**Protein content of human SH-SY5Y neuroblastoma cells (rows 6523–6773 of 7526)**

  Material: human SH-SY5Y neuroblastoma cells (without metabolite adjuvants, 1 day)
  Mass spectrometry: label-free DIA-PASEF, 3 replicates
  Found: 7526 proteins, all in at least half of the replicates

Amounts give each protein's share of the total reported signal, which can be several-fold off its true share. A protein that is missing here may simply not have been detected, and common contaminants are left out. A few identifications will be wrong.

rank	symbol	protein	share (ppm)
6523	EAPP	E2F-associated phosphoprotein	7
6524	SENP7	Sentrin-specific protease 7	7
6525	CLN3	Battenin	7
6526	OSBPL3	Oxysterol-binding protein-related protein 3	7
6527	TM7SF3	Transmembrane 7 superfamily member 3	7
6528	EEF2K	Eukaryotic elongation factor 2 kinase	7
6529	FITM2	Acyl-coenzyme A diphosphatase FITM2	7
6530	ZNF106	Zinc finger protein 106	7
6531	CENPU	Centromere protein U	6.9
6532	CAND2	Cullin-associated NEDD8-dissociated protein 2	6.9
6533	KLF13	Krueppel-like factor 13	6.9
6534	PEAK1	Inactive tyrosine-protein kinase PEAK1	6.9
6535	TBC1D20	TBC1 domain family member 20	6.9
6536	RNF34	E3 ubiquitin-protein ligase RNF34	6.9
6537	UBE2E2	Ubiquitin-conjugating enzyme E2 E2	6.9
6538	SMIM12	Small integral membrane protein 12	6.9
6539	GON4L	GON-4-like protein	6.9
6540	CNOT8	CCR4-NOT transcription complex subunit 8	6.9
6541	WHR1	Winged helix repair factor 1	6.9
6542	UBN1	Ubinuclein-1	6.9
6543	COMMD6	COMM domain-containing protein 6	6.8
6544	SYN2	Synapsin-2	6.8
6545	RAPGEF1	Rap guanine nucleotide exchange factor 1	6.8
6546	PTOV1	Prostate tumor-overexpressed gene 1 protein	6.8
6547	RAD51C	DNA repair protein RAD51 homolog 3	6.8
6548	LPP	Lipoma-preferred partner	6.8
6549	GPATCH2	G patch domain-containing protein 2	6.8
6550	TAF10	Transcription initiation factor TFIID subunit 10	6.8
6551	ZBTB11	Zinc finger and BTB domain-containing protein 11	6.8
6552	ZNHIT1	Zinc finger HIT domain-containing protein 1	6.8
6553	UCK1	Uridine-cytidine kinase 1	6.8
6554	DMXL1	DmX-like protein 1	6.8
6555	GPRASP2	G-protein coupled receptor-associated sorting protein 2	6.8
6556	DIPK1B	Divergent protein kinase domain 1B	6.8
6557	MGAT4B	Alpha-1,3-mannosyl-glycoprotein 4-beta-N-acetylglucosaminyltransferase B	6.8
6558	LIMK1	LIM domain kinase 1	6.8
6559	TRIM41	E3 ubiquitin-protein ligase TRIM41	6.8
6560	ZSCAN29	Zinc finger and SCAN domain-containing protein 29	6.8
6561	UXS1	UDP-glucuronic acid decarboxylase 1	6.8
6562	CDK16	Cyclin-dependent kinase 16	6.8
6563	GRK5	G protein-coupled receptor kinase 5	6.8
6564	DYNLT3	Dynein light chain Tctex-type 3	6.7
6565	TNS1	Tensin-1	6.7
6566	CCDC77	Coiled-coil domain-containing protein 77	6.7
6567	ZBTB2	Zinc finger and BTB domain-containing protein 2	6.7
6568	ST3GAL4	CMP-N-acetylneuraminate-beta-galactosamide-alpha-2,3-sialyltransferase 4	6.7
6569	C1orf43	Protein C1orf43	6.7
6570	CNNM4	Metal transporter CNNM4	6.7
6571	GABPB1	GA-binding protein subunit beta-1	6.7
6572	PLEKHG3	Pleckstrin homology domain-containing family G member 3	6.7
6573	PPTC7	Protein phosphatase PTC7 homolog	6.7
6574	AGFG2	Arf-GAP domain and FG repeat-containing protein 2	6.7
6575	UNC93B1	Protein unc-93 homolog B1	6.7
6576	SARAF	Store-operated calcium entry-associated regulatory factor	6.7
6577	CD46	Membrane cofactor protein	6.7
6578	BLTP3A	Bridge-like lipid transfer protein family member 3A	6.7
6579	LIN9	Protein lin-9 homolog	6.7
6580	PNMA8A	Paraneoplastic antigen-like protein 8A	6.7
6581	SHKBP1	SH3KBP1-binding protein 1	6.7
6582	DTNB	Dystrobrevin beta	6.7
6583	C2CD2	C2 domain-containing protein 2	6.6
6584	EFNB1	Ephrin-B1	6.6
6585	SUPT20H	Transcription factor SPT20 homolog	6.6
6586	WRAP73	WD repeat-containing protein WRAP73	6.6
6587	SLC20A2	Sodium-dependent phosphate transporter 2	6.6
6588	NEBL	Nebulette	6.6
6589	ZBED4	Zinc finger BED domain-containing protein 4	6.6
6590	FHIP2B	FHF complex subunit HOOK-interacting protein 2B	6.6
6591	CENPQ	Centromere protein Q	6.6
6592	PIGH	Phosphatidylinositol N-acetylglucosaminyltransferase subunit H	6.6
6593	DOP1B	Protein DOP1B	6.6
6594	CLSPN	Claspin	6.6
6595	ITGB3	Integrin beta-3	6.6
6596	FCGRT	IgG receptor FcRn large subunit p51	6.6
6597	KIF13A	Kinesin-like protein KIF13A	6.6
6598	RAD9A	Cell cycle checkpoint control protein RAD9A	6.6
6599	Q9BZD3		6.5
6600	CNNM2	Metal transporter CNNM2	6.5
6601	SNX33	Sorting nexin-33	6.5
6602	KDELR2	ER lumen protein-retaining receptor 2	6.5
6603	PWWP2A	PWWP domain-containing protein 2A	6.5
6604	UNC13A	Protein unc-13 homolog A	6.5
6605	SPG11	Spatacsin	6.5
6606	TYSND1	Peroxisomal leader peptide-processing protease	6.5
6607	TARS3	Threonine--tRNA ligase 2, cytoplasmic	6.5
6608	EYA1	Protein phosphatase EYA1	6.5
6609	DAPK1	Death-associated protein kinase 1	6.5
6610	KMT2C	Histone-lysine N-methyltransferase 2C	6.5
6611	ZNF451	E3 SUMO-protein ligase ZNF451	6.5
6612	ARHGAP26	Rho GTPase-activating protein 26	6.5
6613	YJU2B	Probable splicing factor YJU2B	6.5
6614	TMEM222	Transmembrane protein 222	6.4
6615	ZRANB3	DNA annealing helicase and endonuclease ZRANB3	6.4
6616	ARHGEF28	Rho guanine nucleotide exchange factor 28	6.4
6617	NDST1	Bifunctional heparan sulfate N-deacetylase/N-sulfotransferase 1	6.4
6618	MGAT5	Alpha-1,6-mannosylglycoprotein 6-beta-N-acetylglucosaminyltransferase A	6.4
6619	GINS2	DNA replication complex GINS protein PSF2	6.4
6620	SASS6	Spindle assembly abnormal protein 6 homolog	6.4
6621	SMPD3	Sphingomyelin phosphodiesterase 3	6.4
6622	HASPIN	Serine/threonine-protein kinase haspin	6.4
6623	SAMD9	Sterile alpha motif domain-containing protein 9	6.4
6624	ANKRD13D	Ankyrin repeat domain-containing protein 13D	6.4
6625	TRIM14	Tripartite motif-containing protein 14	6.4
6626	ADAM15	Disintegrin and metalloproteinase domain-containing protein 15	6.4
6627	VLDLR	Very low-density lipoprotein receptor	6.4
6628	CCDC117	Coiled-coil domain-containing protein 117	6.4
6629	CDC20	Cell division cycle protein 20 homolog	6.4
6630	EME1	Structure-specific endonuclease subunit EME1	6.4
6631	ARSK	Arylsulfatase K	6.4
6632	PABIR1	PPP2R1A-PPP2R2A-interacting phosphatase regulator 1	6.3
6633	TFPT	TCF3 fusion partner	6.3
6634	ADSS1	Adenylosuccinate synthetase isozyme 1	6.3
6635	SIMC1	SUMO-interacting motif-containing protein 1	6.3
6636	ACVR1B	Activin receptor type-1B	6.3
6637	GPR180	Integral membrane protein GPR180	6.3
6638	SLC12A5	Solute carrier family 12 member 5	6.3
6639	AZI2	5-azacytidine-induced protein 2	6.3
6640	CWF19L2	CWF19-like protein 2	6.3
6641	PDE4B	3',5'-cyclic-AMP phosphodiesterase 4B	6.3
6642	SLC18A1	Chromaffin granule amine transporter	6.3
6643	ZNF250	Zinc finger protein 250	6.3
6644	CENPO	Centromere protein O	6.3
6645	TTC7B	Tetratricopeptide repeat protein 7B	6.3
6646	CFAP36	Cilia- and flagella-associated protein 36	6.3
6647	PLEKHH3	Pleckstrin homology domain-containing family H member 3	6.3
6648	CHAC2	Glutathione-specific gamma-glutamylcyclotransferase 2	6.3
6649	CLEC16A	Protein CLEC16A	6.3
6650	ANKRD11	Ankyrin repeat domain-containing protein 11	6.3
6651	ALPL	Alkaline phosphatase, tissue-nonspecific isozyme	6.3
6652	WWP2	NEDD4-like E3 ubiquitin-protein ligase WWP2	6.2
6653	MALT1	Mucosa-associated lymphoid tissue lymphoma translocation protein 1	6.2
6654	TGFB1	Transforming growth factor beta-1 proprotein	6.2
6655	RMI1	RecQ-mediated genome instability protein 1	6.2
6656	ADCK1	AarF domain-containing protein kinase 1	6.2
6657	RPAP2	Putative RNA polymerase II subunit B1 CTD phosphatase RPAP2	6.2
6658	INPP5A	Inositol polyphosphate-5-phosphatase A	6.2
6659	PALM3	Paralemmin-3	6.2
6660	B4GALT5	Beta-1,4-galactosyltransferase 5	6.2
6661	BTRC	F-box/WD repeat-containing protein 1A	6.2
6662	TGFBR1	TGF-beta receptor type-1	6.2
6663	CELSR2	Cadherin EGF LAG seven-pass G-type receptor 2	6.2
6664	BICRA	BRD4-interacting chromatin-remodeling complex-associated protein	6.2
6665	ETFRF1	Electron transfer flavoprotein regulatory factor 1	6.2
6666	AMBRA1	Activating molecule in BECN1-regulated autophagy protein 1	6.2
6667	DUSP11	RNA/RNP complex-1-interacting phosphatase	6.2
6668	MAP3K4	Mitogen-activated protein kinase kinase kinase 4	6.2
6669	ZFHX4	Zinc finger homeobox protein 4	6.2
6670	ZBED5	Zinc finger BED domain-containing protein 5	6.2
6671	PUS10	tRNA pseudouridine synthase Pus10	6.2
6672	MAP6	Microtubule-associated protein 6	6.2
6673	ADCY6	Adenylate cyclase type 6	6.2
6674	PPP1R13B	Apoptosis-stimulating of p53 protein 1	6.2
6675	ASH1L	Histone-lysine N-methyltransferase ASH1L	6.2
6676	COLGALT2	Procollagen galactosyltransferase 2	6.2
6677	TRAPPC14	Trafficking protein particle complex subunit 14	6.2
6678	PHYH	Phytanoyl-CoA dioxygenase, peroxisomal	6.1
6679	MUL1	Mitochondrial ubiquitin ligase activator of NFKB 1	6.1
6680	FANCE	Fanconi anemia group E protein	6.1
6681	SLC4A8	Electroneutral sodium bicarbonate exchanger 1	6.1
6682	CTSH	Pro-cathepsin H	6.1
6683	ZNF639	Zinc finger protein 639	6.1
6684	RC3H2	Roquin-2	6.1
6685	NFASC	Neurofascin	6.1
6686	MGRN1	E3 ubiquitin-protein ligase MGRN1	6.1
6687	FRMD6	FERM domain-containing protein 6	6.1
6688	ADNP2	Activity-dependent neuroprotector homeobox protein 2	6.1
6689	TP53	Cellular tumor antigen p53	6.1
6690	NGRN	Neugrin	6.1
6691	TCTN3	Tectonic-3	6.1
6692	ZNF195	Zinc finger protein 195	6.1
6693	FEZ2	Fasciculation and elongation protein zeta-2	6.1
6694	MPP1	55 kDa erythrocyte membrane protein	6.1
6695	TRIM59	Tripartite motif-containing protein 59	6.1
6696	SENP2	Sentrin-specific protease 2	6.1
6697	PWWP3A	PWWP domain-containing DNA repair factor 3A	6.1
6698	PCNT	Pericentrin	6.1
6699	TMEM94	Transmembrane protein 94	6.1
6700	PRR14	Proline-rich protein 14	6.1
6701	HDDC3	Guanosine-3',5'-bis(diphosphate) 3'-pyrophosphohydrolase MESH1	6.1
6702	MT-CO3	Cytochrome c oxidase subunit 3	6
6703	SLC7A14	Solute carrier family 7 member 14	6
6704	FAM118A	Protein FAM118A	6
6705	DOT1L	Histone-lysine N-methyltransferase, H3 lysine-79 specific	6
6706	RICTOR	Rapamycin-insensitive companion of mTOR	6
6707	DHRS11	Dehydrogenase/reductase SDR family member 11	6
6708	NPAT	Protein NPAT	6
6709	BCAR3	Breast cancer anti-estrogen resistance protein 3	6
6710	FBXL15	F-box/LRR-repeat protein 15	6
6711	KANK1	KN motif and ankyrin repeat domain-containing protein 1	6
6712	DDX60	Probable ATP-dependent RNA helicase DDX60	6
6713	FKBPL	FK506-binding protein-like	6
6714	RBPMS2	RNA-binding protein with multiple splicing 2	6
6715	FBXL6	F-box/LRR-repeat protein 6	6
6716	UBE2G1	Ubiquitin-conjugating enzyme E2 G1	6
6717	POT1	Protection of telomeres protein 1	6
6718	BTD	Biotinidase	6
6719	FCHSD2	F-BAR and double SH3 domains protein 2	6
6720	NAV2	Neuron navigator 2	6
6721	TSHZ3	Teashirt homolog 3	6
6722	KMT5B	Histone-lysine N-methyltransferase KMT5B	6
6723	RAB28	Ras-related protein Rab-28	6
6724	CDR2	Cerebellar degeneration-related protein 2	6
6725	TAOK2	Serine/threonine-protein kinase TAO2	6
6726	DENND11	DENN domain-containing protein 11	5.9
6727	IDS	Iduronate 2-sulfatase	5.9
6728	NPRL3	GATOR1 complex protein NPRL3	5.9
6729	CCNL2	Cyclin-L2	5.9
6730	PHF1	PHD finger protein 1	5.9
6731	PFKFB4	6-phosphofructo-2-kinase/fructose-2,6-bisphosphatase 4	5.9
6732	SNRNP48	U11/U12 small nuclear ribonucleoprotein 48 kDa protein	5.9
6733	ENTR1	Endosome-associated-trafficking regulator 1	5.9
6734	ZNF185	Zinc finger protein 185	5.9
6735	LRP6	Low-density lipoprotein receptor-related protein 6	5.9
6736	COX18	Cytochrome c oxidase assembly protein COX18, mitochondrial	5.9
6737	ZNF669	Zinc finger protein 669	5.9
6738	CYBRD1	Plasma membrane ascorbate-dependent reductase CYBRD1	5.9
6739	RBAK	RB-associated KRAB zinc finger protein	5.9
6740	NEK3	Serine/threonine-protein kinase Nek3	5.9
6741	GMIP	GEM-interacting protein	5.9
6742	WDR83	WD repeat domain-containing protein 83	5.8
6743	CCDC102A	Coiled-coil domain-containing protein 102A	5.8
6744	CHRNA3	Neuronal acetylcholine receptor subunit alpha-3	5.8
6745	UBE2J2	Ubiquitin-conjugating enzyme E2 J2	5.8
6746	CCN1	CCN family member 1	5.8
6747	PPFIBP2	Liprin-beta-2	5.8
6748	PXMP4	Peroxisomal membrane protein 4	5.8
6749	B3GALNT2	UDP-GalNAc:beta-1,3-N-acetylgalactosaminyltransferase 2	5.8
6750	DFFB	DNA fragmentation factor subunit beta	5.8
6751	SH3BP5L	SH3 domain-binding protein 5-like	5.8
6752	DTWD1	tRNA-uridine aminocarboxypropyltransferase 1	5.8
6753	TAF8	Transcription initiation factor TFIID subunit 8	5.8
6754	FZR1	Fizzy-related protein homolog	5.8
6755	ADAMTS4	A disintegrin and metalloproteinase with thrombospondin motifs 4	5.8
6756	ZNFX1	NFX1-type zinc finger-containing protein 1	5.8
6757	B4GALT3	Beta-1,4-galactosyltransferase 3	5.8
6758	RND3	Rho-related GTP-binding protein RhoE	5.8
6759	PRUNE2	Protein prune homolog 2	5.8
6760	MAN2A2	Alpha-mannosidase 2x	5.8
6761	DPF1	Zinc finger protein neuro-d4	5.8
6762	LMTK2	Serine/threonine-protein kinase LMTK2	5.7
6763	AEBP2	Zinc finger protein AEBP2	5.7
6764	SLC9B2	Sodium/hydrogen exchanger 9B2	5.7
6765	BRWD3	Bromodomain and WD repeat-containing protein 3	5.7
6766	FEV	Protein FEV	5.7
6767	MAF1	Repressor of RNA polymerase III transcription MAF1 homolog	5.7
6768	SLC10A4	Sodium/bile acid cotransporter 4	5.7
6769	FKRP	Ribitol 5-phosphate transferase FKRP	5.7
6770	FSD1L	FSD1-like protein	5.7
6771	FANCB	Fanconi anemia group B protein	5.7
6772	POLR3H	DNA-directed RNA polymerase III subunit RPC8	5.7
6773	GALNT3	Polypeptide N-acetylgalactosaminyltransferase 3	5.7